**SPbeta prophage-derived uncharacterized protein YopQ (yopQ) in Bacillus subtilis**

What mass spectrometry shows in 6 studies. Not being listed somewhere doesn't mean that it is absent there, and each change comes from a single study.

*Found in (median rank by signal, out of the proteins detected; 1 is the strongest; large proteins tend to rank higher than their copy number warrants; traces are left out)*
  pellicle biofilm: rank 800 of 2500 (1 study)
  spores: rank 610 of 1300 (1 study)
  cultured cells: rank 740 of 1800 (4 studies, 570 to 1100)

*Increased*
  transition phase vs late exponential phase, wild type [Bacillus subtilis 168 cells grown in LB]: 1.6x (n=4)